Macaca fascicularis Bleomycin hydrolase (BLMH)

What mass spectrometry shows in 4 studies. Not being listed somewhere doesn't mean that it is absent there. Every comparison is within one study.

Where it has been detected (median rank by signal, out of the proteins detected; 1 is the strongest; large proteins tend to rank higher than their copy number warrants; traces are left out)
- sperm  rank 410 of 1500 (1 study)
- spinal cord  rank 1100 of 5200 (1 study)
- liver  rank 1100 of 4300 (1 study)
- cerebral cortex  rank 1500 of 5300 (1 study)

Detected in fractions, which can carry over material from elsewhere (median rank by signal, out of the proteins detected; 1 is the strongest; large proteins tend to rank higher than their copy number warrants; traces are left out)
- cerebral cortex, synaptosomes  rank 1300 of 7900 (1 study)